== QCR7, Cytochrome b-c1 complex subunit 7, mitochondrial in Saccharomyces cerevisiae [P00128] ==

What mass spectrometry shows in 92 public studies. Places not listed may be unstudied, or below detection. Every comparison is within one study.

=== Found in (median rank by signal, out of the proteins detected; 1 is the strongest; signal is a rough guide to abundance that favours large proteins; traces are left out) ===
  colonies | rank 130 of 2500 (1 study)
  meiotic cells | rank 190 of 2600 (1 study)
  cultured cells | rank 520 of 3200 (74 studies, middle half 330 to 980)

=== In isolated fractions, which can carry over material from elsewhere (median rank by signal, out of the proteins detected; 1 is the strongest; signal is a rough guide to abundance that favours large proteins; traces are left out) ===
  cultured cells, mitochondria | rank 46 of 2600 (7 studies, 8 to 540)
  cultured cells, 3,000 g pellet | rank 170 of 3900 (1 study)
  cultured cells, 1,000 g pellet | rank 200 of 3900 (1 study)
  cultured cells, insoluble fraction | rank 300 of 2800 (1 study)
  cultured cells, 6,000 g pellet | rank 520 of 4000 (1 study)
  cultured cells, nucleus | rank 500 of 3400 (2 studies, 72 to 940)
  cultured cells, vacuolar membrane | rank 470 of 2600 (1 study)
  cultured cells, vacuoles | rank 520 of 2100 (1 study)

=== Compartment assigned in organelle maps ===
  mitochondrion | yeast cells

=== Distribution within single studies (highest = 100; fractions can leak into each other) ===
  fractions of cultured cells: carbonate-washed membranes 100, ER membranes, Rtn1 immunoisolation 73, crude membranes 47, whole 41
  fractions of cultured cells: 3,000 g pellet 100, 1,000 g pellet 76, 6,000 g pellet 21, 12,000 g pellet 1

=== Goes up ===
  wild-type Saccharomyces cerevisiae cells grown in SCD medium; tunicamycin (4 h) vs untreated: 1.5x (n=4)
  Saccharomyces cerevisiae cultures (total lysate); 42 °C for 30 min vs 25 °C: 2.3x (n=3)
  Saccharomyces cerevisiae cells; 42 °C for 60 min vs 25 °C, wild type: 2.1x (n=3)
  Saccharomyces cerevisiae cells; PAN3 deletion vs wild type: 1.6x (n=4)
  Saccharomyces cerevisiae whole-cell lysates from liquid culture; 48 h vs 24 h of growth, wild type: 3.1x (n=4)
  Saccharomyces cerevisiae BY4741 cells; 2 h glycerol at 37°C vs glucose, wild type: 1.9x (n=4)
  Saccharomyces cerevisiae cells; ethanol vs glucose as carbon source, wild type: 13x (n=4)
  whole cells of Saccharomyces cerevisiae strain BY4741; oleate vs glucose as carbon source: 2.3x (n=4)

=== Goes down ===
  Saccharomyces cerevisiae cells grown in synthetic complete glucose medium; ups1Δ vs wild type: 2.2x (n=4)
  Saccharomyces cerevisiae cells; 37 °C for 60 min vs 25 °C, Hsf1-depleted Msn2/4-deleted cells: 1.7x (n=3)
  Saccharomyces cerevisiae cells; 2 h recovery vs YPE growth, wild type: 1.8x (n=3)
  whole-cell homogenate of Saccharomyces cerevisiae (strain SSY122) cells grown in SCD medium; 8 mM DTT (2 h) vs untreated: 2x (n=3)
  whole-cell lysates of W303 yeast expressing V5-Pdr3; PSD1 overexpression import stress vs no stress: 1.6x (n=3)
  haploid Saccharomyces cerevisiae cells grown in SCD medium; prior heat shock vs no heat shock, 1 h glucose starvation with antimycin A: 1.6x (n=4)

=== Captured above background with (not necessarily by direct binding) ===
  cobalt-affinity pull-downs from UV-irradiated Saccharomyces cerevisiae W303 cells; His-Hsc82 pull-down vs untagged strain pull-down: quantified only in His-Hsc82 WT (n=3)
  Protein A affinity purifications from Saccharomyces cerevisiae mitochondria; Mic60-PA pull-down vs untagged wild-type control: 7.4x (n=4)
  streptavidin pull-downs of biotinylated proteins from isolated mitochondria of Saccharomyces cerevisiae; intermembrane space APEX vs no APEX, wild type: 3.3x (n=4)
  anti-HA immunoprecipitates from isolated mitochondria of Saccharomyces cerevisiae; Aim11-HA pull-down vs empty vector: 10x (n=2)